Rattus norvegicus Metabotropic glutamate receptor 1 (Grm1)

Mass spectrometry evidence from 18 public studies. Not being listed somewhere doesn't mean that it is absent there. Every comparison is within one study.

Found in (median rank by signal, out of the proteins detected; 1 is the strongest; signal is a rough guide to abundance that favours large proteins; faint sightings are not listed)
cerebellum molecular layer — rank 580 of 5100 (1 study)
cerebellar white matter — rank 1400 of 4900 (1 study)
spleen — rank 1100 of 2600 (1 study)
lung — rank 1200 of 2700 (1 study)
hippocampus — rank 2100 of 6800 (4 studies, 1700 to 2400)
medial prefrontal cortex — rank 1800 of 4500 (1 study)
kidney — rank 1400 of 2800 (2 studies)
brain — rank 1700 of 3700 (4 studies, 890 to 2400)
frontal cortex — rank 2300 of 5800 (2 studies, 1500 to 3000)
spinal cord — rank 2600 of 6000 (2 studies, 2500 to 2700)
medial amygdala — rank 2600 of 4500 (1 study)
lateral septum — rank 2400 of 3800 (1 study)
nucleus accumbens — rank 3000 of 5900 (2 studies, 2300 to 3800)

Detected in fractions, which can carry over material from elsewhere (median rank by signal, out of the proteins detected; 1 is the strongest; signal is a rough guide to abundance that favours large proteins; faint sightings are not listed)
frontal cortex, synaptosomes — rank 1400 of 6700 (1 study)

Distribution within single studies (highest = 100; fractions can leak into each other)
testis 100, lung 50, spleen 43, kidney 30, down to brain 17

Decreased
NHE6 knockout vs wild type, in hippocampus of 8.5-month-old male rats: 1.4-fold (n=7)

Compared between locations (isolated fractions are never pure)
synaptic vesicle fraction vs synaptosome fraction, in Rattus norvegicus brain: 3.8-fold lower (n=3)

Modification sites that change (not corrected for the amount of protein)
T1151 phosphorylation (P23385): polymyxin B (1.0 mg/kg, 1 h) vs vehicle, in brain of adult male Sprague-Dawley rats: 5.1-fold lower (n=5)